# PE 37:3

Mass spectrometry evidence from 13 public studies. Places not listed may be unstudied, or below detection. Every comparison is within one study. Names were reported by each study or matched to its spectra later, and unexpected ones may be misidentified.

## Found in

* blood plasma (Homo sapiens); 4 studies
* Huh7 cells (Homo sapiens); 1 study
* Huh-7 Lok cells (Homo sapiens); 1 study
* GSC 8-11 cells (Homo sapiens); 1 study
* 22Rv1 cells (Homo sapiens); 1 study
* umbilical cord blood plasma (Homo sapiens); 1 study
* cord blood plasma (Homo sapiens); 1 study
* adrenal gland (Mus musculus); 1 study
* macrophages (Mus musculus); 1 study
* epididymal adipose tissue (Mus musculus); 1 study
* liver (Mus musculus); 1 study
* kidney (Mus musculus); 1 study
* distal colon (Rattus norvegicus); 1 study

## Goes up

* Fads2 knockout vs wild type, in adrenal gland of 8-10 week old male C57BL/6J mice: 8.2x (n=3)